# FTN_1170 – Uncharacterized protein in Francisella tularensis [A0Q741]

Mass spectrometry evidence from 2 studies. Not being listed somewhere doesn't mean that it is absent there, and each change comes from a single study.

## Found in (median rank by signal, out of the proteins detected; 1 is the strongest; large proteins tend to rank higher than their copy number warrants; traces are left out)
- cultured cells	#610 of 1300 (1 study)

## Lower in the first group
- lpxD1 null mutant vs wild type, both at 18 °C [membrane-enriched fraction of Francisella tularensis subsp. novicida U112 cultures]: 2.6× (n=3)
- lpxD1 null mutant vs wild type, both at 21 °C [membrane-enriched fraction of Francisella tularensis subsp. novicida U112 cultures]: 2.1× (n=3)